== Serum metabolites (negative mode) of anti-PD-1-treated mice on a low-fibre purified diet versus grain-based chow ==

Female C57BL/6J mice bearing subcutaneous B16-OVA melanomas and treated with anti-PD-1 were fed either a grain-based chow or a refined low-cellulose purified diet without inulin. Chow is made from unrefined plant and fish ingredients and carries plant secondary metabolites. The purified diet is built from casein, starch and oils. Serum was analysed by HILIC LC-MS in negative ion mode.

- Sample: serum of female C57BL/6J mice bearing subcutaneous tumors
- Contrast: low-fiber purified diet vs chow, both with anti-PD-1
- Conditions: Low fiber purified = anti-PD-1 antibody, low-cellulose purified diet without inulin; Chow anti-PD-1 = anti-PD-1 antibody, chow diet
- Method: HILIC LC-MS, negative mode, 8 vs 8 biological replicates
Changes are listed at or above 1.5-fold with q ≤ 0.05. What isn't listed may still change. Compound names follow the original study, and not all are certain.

Of 302 compounds compared, 31 were higher and 33 lower in “Low fiber purified” than in “Chow anti-PD-1”.

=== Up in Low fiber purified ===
- Cresol sulfate	11-fold
- PG 16:0_18:2	7.6-fold
- DG 15:1_22:4	7.3-fold
- PG 18:1_18:2	6.5-fold
- PG 18:2_18:0	5.8-fold
- LPG 18:0	3.5-fold
- PG 18:1_16:0	3.3-fold
- Tetradecanedioic acid	3.1-fold
- Taurodeoxycholic acid	2.9-fold
- PC 22:5/15:0	2.7-fold
- FA 22:3	2.7-fold
- Fucose	2.5-fold
- N-Acetyl-2-aminoadipic acid	2.5-fold
- FA 22:4	2.4-fold
- Myristoleic acid	2.2-fold
- PC 18:0/20:4	2.2-fold
- Retinol	2.1-fold
- LPE 22:4	2-fold
- LPE 20:1	2-fold
- PC 16:0/17:1	2-fold
- Hydroxyisocaproic acid	1.9-fold
- 2-Hydroxyvaleric acid	1.9-fold
- PE 36:1	1.8-fold
- PC 20:4/17:0	1.8-fold
- FA 24:5	1.7-fold
- PE P-36:4	1.6-fold
- S-Sulfocysteine	1.6-fold
- Octanoylglycine	1.6-fold
- Capryloylglycine	1.6-fold
- FA 20:4	1.5-fold
- FA 26:4	1.5-fold

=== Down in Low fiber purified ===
- Methyl equol sulfate	1800-fold
- Equol sulfate	480-fold
- Dihydronaringenin-O-sulfate	140-fold
- Indole-3-carboxylic acid-O-sulfate	30-fold
- Gentisic acid	28-fold
- N-Acetylornithine	24-fold
- FA 20:5	16-fold
- Ferulic acid 4-sulfate	14-fold
- FA 18:4	7.5-fold
- 1,6-Anhydroglucose	6.2-fold
- Phenylacetic acid	5.2-fold
- Phenol sulfate	4.3-fold
- 4-Hydroxybenzoic acid	4.1-fold
- FA 18:3	3.8-fold
- FA 24:6	3.5-fold
- N-Acetylfucosamine	2.5-fold
- FA 22:6	2.4-fold
- 2-Hydroxyhippuric acid	2-fold
- Tyrosol 4-sulfate	1.9-fold
- 2-Hydroxydecanedioic acid	1.8-fold
- N-Acetylphenylalanine	1.8-fold
- Phenylpropionylglycine	1.8-fold
- Pipecolic acid	1.8-fold
- Glucosyl 10,11-dihydroxy-2,6-farnesadienoate	1.8-fold
- Glutaconic acid	1.7-fold
- N-Acetylcitrulline	1.7-fold
- 2-Oxoglutaric acid	1.6-fold
- Fumaric acid	1.6-fold
- PI 22:6_18:0	1.6-fold
- Pantothenic acid	1.6-fold
- N-Acetyltryptophan	1.6-fold
- Malic acid	1.6-fold
- Indoleacetic acid	1.5-fold

Among the largest decreases on the purified diet are microbial and host conjugates of plant compounds: methyl equol sulfate and equol sulfate from soy isoflavones, dihydronaringenin sulfate and ferulic acid 4-sulfate. The omega-3 fatty acids EPA and FA 18:4 are also lower, while cresol sulfate and several phosphatidylglycerols are higher. Mice on purified diets with high cellulose and inulin show the same shift, so it reflects purified versus grain-based diet rather than fibre content.